**rraB – Regulator of ribonuclease activity B, Escherichia coli**

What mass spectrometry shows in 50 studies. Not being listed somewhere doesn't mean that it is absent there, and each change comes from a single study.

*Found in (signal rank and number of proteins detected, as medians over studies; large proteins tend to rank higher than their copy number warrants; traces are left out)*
cultured cells (Escherichia coli with Escherichia phage hildybeyeler): rank 290 of 2400 (1 study)
biofilm: rank 390 of 2100 (2 studies, 170 to 610)
cultured cells: rank 530 of 1900 (38 studies, middle half 420 to 780)
cultured cells (Escherichia coli with Eggerthella lenta): rank 450 of 1300 (1 study)
adhered cells: rank 420 of 1000 (1 study)
cultured cells (Escherichia coli with Escherichia virus T7): rank 870 of 2700 (1 study)

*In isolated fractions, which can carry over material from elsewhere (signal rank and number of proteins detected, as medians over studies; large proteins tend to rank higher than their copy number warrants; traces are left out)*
cultured cells, 50S ribosomal subunits: rank 110 of 560 (1 study)
cultured cells, ribosomes: rank 120 of 660 (1 study)
cultured cells, soluble fraction: rank 340 of 2100 (1 study)
cultured cells, insoluble fraction: rank 420 of 1600 (2 studies, 200 to 630)
cultured cells, soluble high molecular weight fraction: rank 480 of 1800 (1 study)

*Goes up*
Escherichia coli K-12 DH5α cells grown in M9LB medium | exponential phase vs lag phase | 1.3-fold (n=3)
Escherichia coli K-12 DH5α cells grown in M9LB medium | early stationary phase vs exponential phase | 1.4-fold (n=3)
Escherichia coli K-12 MG1655 cells grown in Gutnick minimal medium and nitrogen-starved for 24 h | sdsR deletion vs wild type | 1.4-fold (n=3)
Escherichia coli clinical isolate FI14 cultures in LB medium | recA deletion vs wild type, both treated with ciprofloxacin | 1.6-fold (n=6)

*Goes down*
Escherichia coli K-12 cells | editing-deficient IleRS vs wild-type IleRS, both with clpB deletion and norvaline added | 1.6-fold (n=4)
Escherichia coli BW25113 total proteome | combined ettA, uup, yheS and ybiT deletion vs wild type | 1.7-fold (n=2)
Escherichia coli W3110 Δrha cells carrying a rhamnose-inducible expression vector, grown in LB | periplasmic hGH production (DsbA signal peptide) vs empty vector | quantified only in empty vector (n=3)
Escherichia coli K-12 MG1655 cells grown in Gutnick minimal medium and nitrogen-starved for 24 h | hfq deletion vs wild type | 3-fold (n=3)
engineered formatotrophic Escherichia coli K4 strains carrying the mevalonate pathway plasmid | evolved K4Me2 vs K4e parental strain, during mevalonate production | 1.9-fold (n=4)
engineered formatotrophic Escherichia coli K4 strains | evolved K4Me2 vs K4e parental strain | 1.8-fold (n=3)

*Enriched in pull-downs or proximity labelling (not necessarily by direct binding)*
soluble lysate of Escherichia coli on Ni-NTA columns | Resc4 pull-down vs column without bait | 350-fold (n=2)

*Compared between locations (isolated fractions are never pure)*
Escherichia coli cultured cells | outer membrane vesicles vs parent whole bacteria | 9.6-fold lower (n=3)